# Snx12 (Sorting nexin 12) in Rattus norvegicus

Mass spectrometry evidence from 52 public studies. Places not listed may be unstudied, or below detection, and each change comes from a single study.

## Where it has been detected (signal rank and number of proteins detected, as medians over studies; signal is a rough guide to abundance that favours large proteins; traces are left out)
- cerebellum molecular layer	no. 820 of 5100 (1 study)
- NR8383 cells	no. 900 of 6000 (1 study)
- cerebellar white matter	no. 850 of 4900 (1 study)
- bone marrow mesenchymal stromal cells	no. 1000 of 7300 (1 study)
- trigeminal ganglion	no. 970 of 4800 (1 study)
- medial prefrontal cortex	no. 970 of 4500 (1 study)
- PC12 cells	no. 900 of 3700 (2 studies, 400 to 1400)
- cultured neuronal cells	no. 1200 of 6300 (1 study)
- kidney	no. 1100 of 5100 (3 studies, 750 to 1100)
- cardiac fibroblasts	no. 830 of 2800 (1 study)
- INS-1E cells	no. 1600 of 10000 (1 study)
- oligodendrocyte precursor cells	no. 990 of 3400 (1 study)
- kidney tubules	no. 1400 of 5900 (1 study)
- hippocampus	no. 1300 of 4600 (8 studies, middle half 1200 to 1500)
- brain	no. 1200 of 3600 (4 studies, 760 to 1600)
- nucleus accumbens	no. 1500 of 5900 (2 studies, 1000 to 2100)
- RCS cells	no. 1200 of 3400 (1 study)
- neocortex	no. 1200 of 3300 (1 study)
- INS-1 cells	no. 1500 of 5000 (1 study)
- frontal cortex	no. 1600 of 5800 (2 studies, 1100 to 2100)
- astrocytes	no. 1300 of 3700 (1 study)
- submandibular gland	no. 1400 of 4700 (1 study)
- left atrium	no. 1600 of 5600 (1 study)
- Sertoli cells	no. 1500 of 4400 (1 study)
- glomerulus	no. 1800 of 6200 (1 study)
- lung	no. 2000 of 7600 (2 studies, 1800 to 2200)
- cardiomyocytes	no. 1600 of 4200 (2 studies, 1100 to 2000)
- cortical neurons	no. 1700 of 4700 (1 study)
- right atrium	no. 1900 of 5700 (1 study)
- left ventricle	no. 2000 of 5400 (1 study)
- spermatocytes	no. 1900 of 4300 (1 study)
- ovary	no. 1400 of 2400 (1 study)
- right ventricle	no. 2200 of 5300 (1 study)
- heart primordium	no. 2700 of 7200 (1 study)
- primitive heart tube	no. 2800 of 7100 (1 study)
- heart left ventricle	no. 2000 of 3600 (2 studies, 1700 to 2300)
- testis	no. 2200 of 4400 (2 studies, 1600 to 2800)
- heart	no. 2300 of 4500 (4 studies, 1700 to 3300)
- atrial cardiomyocytes	no. 2300 of 4400 (1 study)
- prostate	no. 2200 of 3900 (1 study)
- neurointermediate lobe of pituitary	no. 3100 of 7400 (2 studies, 2600 to 3600)
- spermatids	no. 2400 of 4200 (1 study)
- spinal cord	no. 3000 of 6700 (2 studies, 2100 to 4000)
- medial amygdala	no. 2700 of 4500 (1 study)

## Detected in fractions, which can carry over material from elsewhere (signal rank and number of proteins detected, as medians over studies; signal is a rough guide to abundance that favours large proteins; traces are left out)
- INS-1E cells, cytoplasm	no. 880 of 6800 (1 study)

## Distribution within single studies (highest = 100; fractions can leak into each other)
- kidney 100, lung 43, testis 24, skeletal muscle 20
- fractions of INS-1E cells: cytoplasm 100, whole 35, membranes 11, nucleus 2

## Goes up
- 3 days of differentiation vs undifferentiated myoblasts, in membrane-enriched fraction of rat L6 myoblast cell line differentiated into myotubes: 1.4-fold (n=3)
- 7-day myotubes vs undifferentiated myoblasts, in membrane-enriched fraction of rat L6 myoblast cell line differentiated into myotubes: 1.6-fold (n=3)

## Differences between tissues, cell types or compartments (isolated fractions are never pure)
- cytoplasm vs total lysate, in Rattus norvegicus INS-1E cells: 2-fold higher (n=3)
- membrane fraction vs total lysate, in Rattus norvegicus INS-1E cells: 4.1-fold lower (n=3)
- nucleus vs total lysate, in Rattus norvegicus INS-1E cells: 15-fold lower (n=3)
- lung vs kidney, in Rattus norvegicus: 2.5-fold lower (n=4)
- leg muscle vs kidney, in Rattus norvegicus: 4.6-fold lower (n=4)
- testis vs kidney, in Rattus norvegicus: 4-fold lower (n=4)